## LOC100306259 Uncharacterized protein in Glycine max [C6SYN8]

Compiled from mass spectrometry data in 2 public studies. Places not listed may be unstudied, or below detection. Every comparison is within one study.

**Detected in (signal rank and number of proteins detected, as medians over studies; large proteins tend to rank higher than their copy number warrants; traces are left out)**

* alternative protein food [#1200 of 4300 (1 study)]

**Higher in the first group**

* flooding (2 days) vs non-flooded, in wild type, in roots including hypocotyl of 4-day-old soybean seedlings, cultivar Enrei: quantified only in WT flooded (n=3)
* flooding (2 days) vs non-flooded, in mutant line, in roots including hypocotyl of 4-day-old soybean seedlings, flooding-tolerant mutant line: quantified only in Mutant flooded (n=3)